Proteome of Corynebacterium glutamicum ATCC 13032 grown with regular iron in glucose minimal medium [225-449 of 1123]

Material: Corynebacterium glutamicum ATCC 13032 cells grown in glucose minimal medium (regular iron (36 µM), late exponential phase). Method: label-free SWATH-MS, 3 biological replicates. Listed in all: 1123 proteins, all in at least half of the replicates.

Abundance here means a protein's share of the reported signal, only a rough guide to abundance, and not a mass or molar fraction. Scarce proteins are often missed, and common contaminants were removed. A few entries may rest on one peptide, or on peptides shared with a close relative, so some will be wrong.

id,protein,abundance (%)
62391286_group_cg2687,"metB, cystathionine gamma-synthase",0.1
62391651_group_cg3115,"cysD, sulfate adenylyltransferase subunit 2",0.1
62391601_group_cg3063,"purA, adenylosuccinate synthetase",0.099
62389087_group_cg0238,L-gulonolactone oxidase,0.099
"62391291_group_cg2692,",predicted thioesterase,0.098
62389433_group_cg0632,"rpmD, 50S ribosomal protein L30",0.098
62389751_group_cg0984,"purH, bifunctional phosphoribosylaminoimidazolecarboxamide formyltransferase_IMP cyclohydrolase",0.097
"62391770_group_cg3244,",hypothetical protein cg3244,0.097
62390275_group_cg1575,"pheT, phenylalanyl-tRNA synthetase beta subunit",0.096
161486716_group_cg3201,"serS, seryl-tRNA synthetase",0.096
62390530_group_cg1855,"hisS, histidyl-tRNA synthetase",0.096
62389833_group_cg1075,"prsA, ribose-phosphate pyrophosphokinase",0.095
"62390533_group_cg1859,",putative secreted protein,0.094
"62390683_group_cg2025,",hypothetical protein predicted by Glimmer,0.094
62390282_group_cg1583,"argD, acetylornithine aminotransferase",0.094
62391254_group_cg2645,"clpP1, ATP-dependent Clp protease proteolytic subunit",0.094
62389827_group_cg1069,"gapX, glyceraldehyde-3-phosphate dehydrogenase",0.094
62388898_group_cg0007,"gyrB, DNA topoisomerase IV subunit B",0.093
"62390468_group_cg1789,","tpi, triosephosphate isomerase",0.093
"62391788_group_cg3264,",hypothetical protein cg3264,0.093
62389735_group_cg0967,"cysQ, 3'-phosphoadenosine 5'-phosphosulfate (PAPS) 3'-phosphatase",0.092
"62391425_group_cg2860,",putative acyl-CoA thioester hydrolase protein,0.091
"62389722_group_cg0952,",putative integral membrane protein,0.091
"62390009_group_cg1270,",probable O-methyltransferase,0.09
62390503_group_cg1826,"pepQ, XAA-pro aminopeptidase",0.09
"62389127_group_cg0282,",hypothetical protein cg0282,0.09
62390962_group_cg2333,"treZ, malto-oligosyltrehalose trehalohydrolase",0.089
62390274_group_cg1574,"pheS, phenylalanyl-tRNA synthetase alpha subunit",0.089
62389138_group_cg0294,"aspT, aspartate aminotransferase",0.089
62391446_group_cg2888,"phoR, two component response regulator",0.089
62389250_group_cg0422,"murA, UDP-N-acetylglucosamine 1-carboxyvinyltransferase",0.088
62389528_group_cg0737,"ABC-type transport system, secreted lipoprotein component",0.088
"62389540_group_cg0752,",putative secreted or membrane protein,0.087
62391029_group_cg2403,"qcrB, cytochrome B, membrane protein",0.087
"62389975_group_cg1236,","tpx, thiol peroxidase",0.087
62391429_group_cg2865,"purS, phosphoribosylformylglycinamidine synthase",0.087
"62389918_group_cg1171,",predicted GTPase,0.087
62390118_group_cg1387,"fixB, putative electron transfer flavoprotein, alpha subunit",0.087
62391684_group_cg3149,"alaT, aminotransferase, uses alanine, glutamate, 2-aminobutyrate ad aspartate",0.087
62390776_group_cg2120,"ptsF, sugar specific PTS system, fructose_mannitol-specific transport protein",0.086
62390853_group_cg2206,"ispG, 4-hydroxy-3-methylbut-2-en-1-yl diphosphate synthase",0.086
"62389233_group_cg0404,",nitroreductase family,0.085
"62389195_group_cg0359,",hypothetical protein cg0359,0.085
62391866_group_cg3346,"leuS, leucyl-tRNA synthetase",0.085
62390286_group_cg1588,"argH, argininosuccinate lyase",0.085
62390816_group_cg2167,"rpsO, 30S ribosomal protein S15",0.083
62389834_group_cg1076,"glmU, putative UDP-N-acetylglucosamine pyrophosphorylase",0.083
62390760_group_cg2103,"dtxR, diphtheria toxin repressor",0.082
62389590_group_cg0803,"thtR, thiosulfate sulfurtransferase",0.082
62390485_group_cg1806,"metK, S-adenosylmethionine synthetase",0.082
62391376_group_cg2795,NADPH quinone reductase or related Zn-dependent oxidoreductase,0.082
62389048_group_cg0193,"pepO, endopeptidase O",0.082
62389783_group_cg1017,"metS, methionyl-tRNA synthetase",0.082
62390749_group_cg2091,"ppgK, polyphosphate glucokinase",0.081
62390515_group_cg1838,"alaS, alanyl-tRNA synthetase",0.081
"62389731_group_cg0963,",hypothetical protein cg0963,0.079
62390112_group_cg1381,"glgB, glycogen branching enzyme",0.079
"62391720_group_cg3191,",predicted glycosyltransferase,0.078
62390460_group_cg1780,"devB, 6-phosphogluconolactonase",0.078
62389221_group_cg0391,"rmlB2, putative dTDP-glucose 4,6-dehydratase",0.078
62389757_group_cg0990,"rpmG, 50S ribosomal protein L33",0.076
62390117_group_cg1386,"fixA, putative electron transfer flavoprotein, beta subunit",0.076
62391253_group_cg2644,"clpP2, ATP-dependent Clp protease proteolytic subunit",0.075
62390750_group_cg2092,"sigA, RNA polymerase sigma factor",0.075
"62391198_group_cg2587,",phosphoglycerate dehydrogenase or related dehydrogenase,0.075
62390292_group_cg1595,"uspA2, universal stress protein UspA or related nucleotide-binding protein",0.074
"62390502_group_cg1825,","efp, elongation factor p",0.074
62390880_group_cg2240,"thiF, molybdopterin biosynthesis protein MoeB",0.073
62390877_group_cg2237,"thiO, putative D-amino acid oxidase flavoprotein oxidoreductase",0.073
62390552_group_cg1880,"thrS, threonyl-tRNA synthetase",0.071
62389608_group_cg0825,"fabG, 3-ketoacyl-(acyl-carrier-protein) reductase",0.071
62390291_group_cg1594,"tyrS, tyrosyl-tRNA synthetase",0.07
62391615_group_cg3079,"clpB, probable ATP-dependent protease (heat shock protein)",0.07
62389337_group_cg0518,"hemL, glutamate-1-semialdehyde aminotransferase",0.068
"62391275_group_cg2674,",alkylhydroperoxidase AhpD family core domain,0.067
"62390895_group_cg2257,","srp, signal recognition particle GTPase",0.067
62389992_group_cg1252,"fdxC, ferredoxin",0.067
"62391419_group_cg2852,","putative aminomethyltransferase, GCVT homolog",0.066
62390088_group_cg1355,"prfA, peptide chain release factor 1",0.066
62391444_group_cg2886,"bioD, dithiobiotin synthetase",0.066
62389207_group_cg0373,"topA, DNA topoisomerase I",0.066
"62391743_group_cg3214,",hypothetical protein cg3214,0.065
62390279_group_cg1580,"argC, N-acetyl-gamma-glutamyl-phosphate reductase",0.065
62391481_group_cg2925,"ptsS, enzyme II sucrose protein",0.064
62389008_group_cg0148,"panC, pantoate--beta-alanine ligase protein",0.064
62391219_group_cg2609,"valS, valyl-tRNA synthetase",0.064
62389494_group_cg0699,"guaB2, inositol-5-monophosphate dehydrogenase",0.063
62390005_group_cg1266,"rrmA, rRNA guanine-N1-methyltransferase",0.063
62390488_group_cg1809,DNA-directed RNA polymerase omega subunit,0.062
62390172_group_cg1453,"leuB, 3-isopropylmalate dehydrogenase",0.062
"62391836_group_cg3315,","bacterial regulatory protein, MarR family",0.062
62390072_group_cg1338,"thrB, homoserine kinase",0.061
62390937_group_cg2305,"hisD, histidinol dehydrogenase",0.061
"62390168_group_cg1448,",hypothetical protein cg1448,0.061
"62391207_group_cg2597,","rne, probable ribonuclease E (RNase E) protein",0.06
62389771_group_cg1004,"galU1, UTP-glucose-1-phosphate uridylyltransferase",0.059
62391172_group_cg2559,"aceB, malate synthase",0.058
62389009_group_cg0149,"panB, 3-methyl-2-oxobutanoate hydroxymethyltransferase",0.058
"62391848_group_cg3327,","dps, starvation-induced DNA protecting protein",0.058
62391823_group_cg3299,"trxB1, thioredoxin",0.058
"62391171_group_cg2558,",related to aldose 1-epimerase,0.058
"62390743_group_cg2085,",hypothetical protein cg2085,0.058
62390067_group_cg1333,"argS, arginyl-tRNA synthetase",0.057
62389472_group_cg0675,"mrsA, phosphoglucosamine mutase _ phosphoacetylglucosami",0.057
"62391281_group_cg2680,",hypothetical protein cg2680,0.057
"62390738_group_cg2079,",hypothetical protein cg2079,0.056
"62391710_group_cg3178,","pks, polyketide synthase",0.056
"62390044_group_cg1307,",superfamily II DNA and RNA helicase,0.056
62389331_group_cg0512,"hemB, delta-aminolevulinic acid dehydratase",0.056
62390310_group_cg1615,16S rRNA uridine-516 pseudouridylate synthase or related pseudouridylate synthase,0.056
62391883_group_cg3364,"trpA, tryptophan synthase subunit alpha",0.055
62390931_group_cg2299,"hisA, 1-(5-phosphoribosyl)-5-",0.055
62390386_group_cg1698,"hisG, ATP phosphoribosyltransferase",0.055
62390775_group_cg2119,"pfkB, 1-phosphofructokinase protein",0.055
62389116_group_cg0267,"aroT, aminotransferase, uses aromatic amino acids",0.055
"62389708_group_cg0935,",hypothetical protein cg0935,0.055
62390263_group_cg1563,"infC, translation initiation factor IF3 protein",0.055
"62391357_group_cg2774,",nicotinate phosphoribosyltransferase,0.054
62391439_group_cg2878,"purD, phosphoribosylamine--glycine ligase",0.054
62388945_group_cg0067,"gabD3, succinate-semialdehyde dehydrogenase (NADP+)",0.053
62389335_group_cg0516,"hemE, uroporphyrinogen decarboxylase",0.053
62389265_group_cg0442,"galU2, putative UTP-glucose-1-phosphate uridylyltransferase",0.053
62390879_group_cg2239,"thiG, thiazole synthase",0.052
"62391702_group_cg3169,","pck, phosphoenolpyruvate carboxykinase (GTP)",0.052
62391043_group_cg2418,"ilvE, branched-chain amino acid aminotransferase",0.052
62390795_group_cg2141,"recA, recombinase A",0.052
"62389671_group_cg0892,",hypothetical protein cg0892,0.052
62389336_group_cg0517,"hemY, protoporphyrinogen oxidase",0.052
"62391747_group_cg3219,","ldh, L-lactate dehydrogenase",0.051
62391727_group_cg3198,"glpK, glycerol kinase",0.051
62389068_group_cg0215,"cspA, cold-shock protein CSPA",0.051
"62389264_group_cg0441,","lpd, dihydrolipoamide dehydrogenase",0.051
62390389_group_cg1701,"metH, homocysteine methyltransferase",0.05
62389647_group_cg0868,"secA, translocase",0.05
62390283_group_cg1584,"argF, ornithine carbamoyltransferase",0.05
"62390747_group_cg2089,",hypothetical protein cg2089,0.049
62390008_group_cg1269,"glgC, ADP-glucose pyrophosphorylase",0.049
62390963_group_cg2334,"ilvA, threonine dehydratase",0.049
"62390458_group_cg1778,","zwf, glucose-6-phosphate 1-dehydrogenase",0.048
"62388928_group_cg0047,",hypothetical protein cg0047,0.048
62391673_group_cg3138,"ppmA, putative membrane-bound protease modulator",0.048
62391078_group_cg2456,"Zn-ribbon protein, possibly nucleic acid-binding",0.048
"62388901_group_cg0010,",hypothetical protein cg0010,0.048
"62389276_group_cg0452,",hypothetical protein cg0452,0.048
62391483_group_cg2928,"nagB, N-acetylglucosamine-6-phosphate isomerase",0.048
"62390454_group_cg1771,","qor, probable NADPH:quinone reductase, zeta-crystallin",0.047
"62389179_group_cg0339,",translation initiation inhibitor,0.047
"62388997_group_cg0134,","hydrolase, AMA_HIPO_HYUC family",0.047
62391131_group_cg2515,"dnaJ2, molecular chaperone (contain C-terminal Zn finger domain), putative transcriptional repressor",0.047
"62391417_group_cg2850,",hypothetical protein cg2850,0.047
62391036_group_cg2410,"ltsA, glutamine-dependent amidotransferase involved in formation of cell wall and L-glutamate biosynthesis",0.047
"62391746_group_cg3218,",pyruvate kinase,0.046
62389880_group_cg1129,"aroF, 3-deoxy-7-phosphoheptulonate synthase",0.046
"62391716_group_cg3186,","cmt2, trehalose corynomycolyl transferase",0.046
"62389595_group_cg0810,",hypothetical protein cg0810,0.045
62389721_group_cg0951,"accDA, acetyl-coenzyme A carboxylase carboxyl transferase",0.045
62389281_group_cg0457,"purU, formyltetrahydrofolate deformylase",0.045
"62389650_group_cg0871,",hypothetical protein cg0871,0.045
"62390517_group_cg1840,",hypothetical protein cg1840,0.044
62391137_group_cg2521,"fadD15, long-chain fatty acid CoA ligase",0.044
"62390470_group_cg1791,","gap, glyceraldehyde-3-phosphate dehydrogenase",0.044
62390007_group_cg1268,"glgA, glycogen synthase",0.044
62391362_group_cg2779,"serB, phosphoserine phosphatase",0.044
62389988_group_cg1248,GTPase involved in stress response,0.044
62390281_group_cg1582,"argB, acetylglutamate kinase",0.043
"62389241_group_cg0413,","cmt1, trehalose corynomycolyl transferase",0.043
"62390090_group_cg1358,",putative translation factor (SUA5),0.043
62389635_group_cg0854,"pmmA, phosphomannomutase",0.042
62391590_group_cg3049,"fprA, putative ferredoxin_ferredoxin-NADP reductase",0.042
62389756_group_cg0989,"rpsN, 30S ribosomal protein S14",0.042
62390346_group_cg1654,"thiD1, thiamine-phosphate pyrophosphorylase",0.042
"62391037_group_cg2411,",hypothetical protein HesB_YadR_YfhF family,0.042
"62389878_group_cg1127,","uncharacterized proteins, LmbE homolog",0.041
"62390684_group_cg2026,",hypothetical protein predicted by Glimmer,0.041
62391482_group_cg2927,"scrB, putative sucrose-6-phosphate hydrolase",0.041
"62391402_group_cg2835,",predicted acetyltransferase,0.041
"62390351_group_cg1659,","gpt, purine phosphoribosyltransferase",0.041
62391550_group_cg3007,"ppk2B, polyphosphate kinase",0.041
62389548_group_cg0760,"prpB2, probable methylisocitric acid lyase",0.041
62388895_group_cg0004,"dnaN, DNA polymerase III subunit beta",0.041
62390790_group_cg2136,"gluA, glutamate uptake system ATP-binding protein",0.041
"62390132_group_cg1402,",hypothetical protein cg1402,0.04
"62388973_group_cg0107,",secreted protein,0.04
62390759_group_cg2102,"sigB, RNA polymerase sigma factor",0.04
62391011_group_cg2383,"metF, 5,10-methylenetetrahydrofolate reductase",0.04
"62391213_group_cg2603,","ndk, nucleoside diphosphate kinase",0.04
62389700_group_cg0924,ABC-type cobalamin_Fe3+-siderophores transport sys,0.04
62389993_group_cg1253,"dapC, N-succinyl-2,6-diaminopimelate aminotransferase",0.04
62391377_group_cg2796,MMGE_PRPD family protein,0.04
62389600_group_cg0816,"purK, phosphoribosylaminoimidazole carboxylase",0.04
62389603_group_cg0820,"purE, phosphoribosylaminoimidazole carboxylase catalytic subunit",0.04
62389258_group_cg0435,"udgA1, UDP-glucose 6-dehydrogenase",0.04
"62390914_group_cg2280,","gdh, glutamate dehydrogenase",0.039
62391001_group_cg2373,"murF, D-alanine:D-alanine-adding enzyme",0.038
62389016_group_cg0156,"cysR, transcriptional regulator involved in sulphonate utilisation",0.038
"62389592_group_cg0807,",hypothetical protein cg0807,0.038
62389229_group_cg0400,"adhC, alcohol dehydrogenase, class C",0.038
"62390535_group_cg1861,","rel, ppGpp synthetase, ppGpp pyrophosphorylase",0.038
62391044_group_cg2419,"pepB, leucyl aminopeptidase",0.037
"62390489_group_cg1810,","gmk, guanylate kinase",0.037
62391002_group_cg2374,"murE, UDP-N-acetylmuramoylalanyl-D-glutamate--2,6-diaminopimelate ligase",0.037
62391366_group_cg2783,"gntR1, gluconate-responsive repressors of genes involved in gluconate catabolism and the pentose phosphate pathway",0.037
62390953_group_cg2323,"treY, maltooligosyl trehalose synthase",0.037
"62390203_group_cg1493,","ddl, D-alanylalanine synthetase",0.037
"62390916_group_cg2283,",hypothetical protein cg2283,0.037
62389846_group_cg1090,"ggtB, probable gamma-glutamyltranspeptidase precursor PR",0.037
62391449_group_cg2891,"poxB, pyruvate dehydrogenase",0.037
62390817_group_cg2168,"iunH2, putative nucleoside hydrolase protein",0.037
62390397_group_cg1709,"mshC, ligase, cysteinyl-tRNA synthetase",0.036
62391373_group_cg2792,"nadE, NAD(+) synthetase",0.036
"62391142_group_cg2527,","dcp, probable peptidyl-dipeptidase A protein",0.036
62390477_group_cg1798,"ribA, bifunctional 3,4-dihydroxy-2-butanone 4-phosphate synthase_GTP cyclohydrolase II protein",0.036
62389948_group_cg1206,PEP phosphonomutase or related enzyme,0.036
62389421_group_cg0618,"fdhF, putative formate dehydrogenase oxidoreductase protein",0.036
"62389242_group_cg0414,","wzz, cell surface polysaccharide biosynthesis _ chain length determinant protein",0.035
62390105_group_cg1373,glyoxalase_bleomycin resistance_dioxygenase superfamily protein,0.035
"62390307_group_cg1612,",acetyltransferase,0.035
62391434_group_cg2873,"ptrB, prolyl oligopeptidase",0.035
62391882_group_cg3363,"trpB, tryptophan synthase subunit beta",0.035
"62389792_group_cg1027,","dld, D-lactate dehydrogenase",0.035
"62390544_group_cg1872,",hypothetical protein cg1872,0.035
"62391458_group_cg2902,",predicted hydrolase of the HAD superfamily,0.035
"62391420_group_cg2853,",conserved hypothetical protein-fragment,0.035
"62390881_group_cg2241,","putative transcriptional accessory protein, RNA binding",0.035
62390996_group_cg2368,"murC, UDP-N-acetylmuramate--L-alanine ligase",0.035